## FA 20:0

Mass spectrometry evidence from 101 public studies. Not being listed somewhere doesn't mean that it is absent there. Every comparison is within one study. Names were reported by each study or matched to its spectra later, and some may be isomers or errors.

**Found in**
- blood plasma (Homo sapiens)  22 studies
- blood serum (Homo sapiens)  9 studies
- blood serum (Mus musculus)  7 studies
- liver (Mus musculus)  5 studies
- feces (Homo sapiens)  4 studies
- blood plasma (Mus musculus)  4 studies
- retina (Mus musculus)  3 studies
- cecal contents (Mus musculus)  3 studies
- blood plasma (Rattus norvegicus)  3 studies
- skeletal muscle (Bos taurus)  2 studies
- Huh-7 Lok cells (Homo sapiens)  2 studies
- liver (Homo sapiens)  2 studies
- urine (Homo sapiens)  2 studies
- umbilical cord blood plasma (Homo sapiens)  2 studies
- heart (Mus musculus)  2 studies
- feces (Mus musculus)  2 studies
- kidney (Mus musculus)  2 studies
- sciatic nerve (Mus musculus)  2 studies
- skeletal muscle (Mus musculus)  2 studies
- lung (Mus musculus)  2 studies
- colon contents (Mus musculus)  2 studies
- right ventricle (Rattus norvegicus)  2 studies
- cultured cells (Trypanosoma brucei brucei)  2 studies
- eggs (Aedes albopictus)  1 study
- MDCK cells (Canis lupus familiaris)  1 study
- larva (Danio rerio)  1 study
- whole body (Haemonchus contortus)  1 study
- scalp (Homo sapiens)  1 study
- white adipose tissue (Homo sapiens)  1 study
- Huh7 cells (Homo sapiens)  1 study
- GSC 8-11 cells (Homo sapiens)  1 study
- pancreatic cyst fluid (Homo sapiens)  1 study
- skeletal muscle (Homo sapiens)  1 study
- muscle (Homo sapiens)  1 study
- iPSC-derived cardiomyocytes (Homo sapiens)  1 study
- blood serum (Homo sapiens with Plasmodium falciparum)  1 study
- hepatocytes (Homo sapiens)  1 study
- cord blood plasma (Homo sapiens)  1 study
- HOG cells (Homo sapiens)  1 study
- fallopian tube epithelial cells (Homo sapiens)  1 study
- ovarian cancer cells (Homo sapiens)  1 study
- left ventricle (Homo sapiens)  1 study
- HCT116 spheroids (Homo sapiens)  1 study
- HT-29 spheroids (Homo sapiens)  1 study
- blood (Homo sapiens)  1 study
- mammary epithelial stem-like cells (Homo sapiens)  1 study
- adrenal gland (Mus musculus)  1 study
- brown adipose tissue (Mus musculus)  1 study
- ear skin (Mus musculus)  1 study
- small intestine (Mus musculus)  1 study
- white adipose tissue (Mus musculus)  1 study
- hindbrain (Mus musculus)  1 study
- dorsal root ganglion (Mus musculus)  1 study
- cecal contents (Mus musculus with Clostridioides difficile)  1 study
- epididymal adipose tissue (Mus musculus)  1 study
- bone marrow-derived macrophages (Mus musculus)  1 study
- blood plasma (Mus musculus with Plasmodium chabaudi)  1 study
- lung airways (Mus musculus)  1 study
- cecum (Mus musculus with Escherichia coli)  1 study
- cecum (Mus musculus)  1 study
- blood serum (Mus musculus with Toxoplasma gondii)  1 study
- cultured kidney cells (Mus musculus)  1 study
- lung (Mus musculus with Mycobacterium tuberculosis)  1 study
- colon mucosa (Mus musculus)  1 study
- proximal small intestine contents (Mus musculus)  1 study
- mid small intestine contents (Mus musculus)  1 study
- distal small intestine contents (Mus musculus)  1 study
- gastrocnemius muscle (Mus musculus)  1 study
- spleen (Myotis lucifugus)  1 study
- spleen (Myotis lucifugus with Pseudogymnoascus destructans)  1 study
- white adipose tissue (Myotis lucifugus)  1 study
- rumen fluid (Ovis aries)  1 study
- distal colon (Rattus norvegicus)  1 study
- colon (Rattus norvegicus)  1 study
- intestinal neoplasm (Rattus norvegicus)  1 study
- hippocampus (Rattus norvegicus)  1 study
- lung (Rattus norvegicus)  1 study
- liver (Rattus norvegicus)  1 study
- brown adipose tissue (Rattus norvegicus)  1 study
- white adipose tissue (Rattus norvegicus)  1 study
- kidney (Rattus norvegicus)  1 study
- heart (Rattus norvegicus)  1 study
- feces (microbial community with Homo sapiens)  1 study

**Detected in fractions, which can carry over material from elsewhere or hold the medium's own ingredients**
- culture medium (Cricetulus griseus)  1 study

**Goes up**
- serum of patients with multiple sclerosis; secondary progressive MS vs benign MS: 1.8x (n=13)
- bone marrow-derived macrophages differentiated in culture from C57BL/6J mice; TLR3 ligand (48 h) vs untreated: 1.5x (n=4)
- bone marrow-derived macrophages from C57BL/6J mice; TLR2 ligand (48 h) vs untreated, wild type: 1.6x (n=4)
- bone marrow-derived macrophages from C57BL/6J mice; TLR3 ligand (48 h) vs untreated, wild type: 2.3x (n=3)
- bone marrow-derived macrophages from C57BL/6J mice; TLR4 ligand (48 h) vs untreated, wild type: 1.6x (n=4)
- bone marrow-derived macrophages from C57BL/6J mice; TLR2 ligand (48 h) vs untreated: 1.6x (n=4)
- bone marrow-derived macrophages from C57BL/6J mice; TLR3 ligand (48 h) vs untreated: 2.3x (n=4)
- bone marrow-derived macrophages from C57BL/6J mice; TLR4 ligand (48 h) vs untreated: 1.9x (n=4)
- bone marrow-derived macrophages from C57BL/6J mice; TLR7 ligand (48 h) vs untreated: 2x (n=4); this study has 2 more such comparisons
- bone marrow-derived macrophages from C57BL/6J mice, wild-type; TLR3 ligand vs untreated: 1.7x (n=4)
- bone marrow-derived macrophages from C57BL/6J mice, wild-type; TLR4 ligand vs untreated: 1.6x (n=4)
- bone marrow-derived macrophages from C57BL/6J mice, wild-type; TLR4 ligand plus interferon-gamma vs untreated: 1.6x (n=4)
- cecal content of cefoperazone-treated adult C57BL/6 mice; 30 h after C. difficile challenge vs before challenge: 1.6x (n=7)
- colon of rats; AOM vs control: 1.9x (n=3)

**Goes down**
- serum of adult male C57BL/6J mice; ozone vs air exposure, both on normal drinking water: 2.4x (n=8)
- serum of mice; 8% hypoxia for 2 days vs normoxia: 1.8x (n=8)
- serum of adult male C57BL/6 mice; Toxoplasma gondii infection (9 weeks) vs uninfected: 1.5x (n=8)
- hearts of adult male C57BL/6J mice; transverse aortic constriction vs sham, in Pla2g6 wild-type mice: 1.8x (n=4)